# Amidase domain-containing protein (Tc00.1047053508839.80), Trypanosoma cruzi

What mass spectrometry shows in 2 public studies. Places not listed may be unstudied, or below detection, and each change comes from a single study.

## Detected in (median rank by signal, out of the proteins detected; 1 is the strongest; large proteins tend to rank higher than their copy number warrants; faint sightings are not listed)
amastigotes: #940 of 4700 (1 study)
epimastigotes: #1200 of 7500 (1 study)
trypomastigotes: #1400 of 3400 (1 study)
cultured cells: #1100 of 1900 (1 study)